**Oral contraceptives versus saline: hippocampal metabolites in female Sprague-Dawley rats (positive-mode LC-MS)**

Adult female Sprague-Dawley rats with regular estrous cycles received either oral contraceptives or saline for one month, and their hippocampi were profiled by reversed-phase LC-MS in positive ion mode. Combined oral contraceptives supply a synthetic estrogen and a progestin that override the natural hormonal cycle. The work forms part of a study on why nicotine combined with contraceptives increases susceptibility to ischemic brain damage in females.

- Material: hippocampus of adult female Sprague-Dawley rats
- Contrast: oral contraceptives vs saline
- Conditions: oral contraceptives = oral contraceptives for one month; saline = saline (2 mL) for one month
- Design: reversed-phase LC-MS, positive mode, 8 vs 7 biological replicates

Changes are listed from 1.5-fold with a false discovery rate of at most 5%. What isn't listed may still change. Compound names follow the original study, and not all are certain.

Of 76 compounds compared, 1 was higher and 2 lower in “oral contraceptives” than in “saline”.

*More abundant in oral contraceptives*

| name | fold | replicates agreeing |
| --- | --- | --- |
| 3-Methylhistamine | 5.2x | 8/8 |

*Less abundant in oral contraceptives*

| name | fold | replicates agreeing |
| --- | --- | --- |
| Deoxycytidine | 2.3x | 8/8 |
| Adenine | 1.7x | 8/8 |

3-Methylhistamine, formed by histamine N-methyltransferase in the main route for inactivating histamine in the brain, shows the largest rise. Deoxycytidine and adenine fall, pointing to changes in nucleoside and purine handling.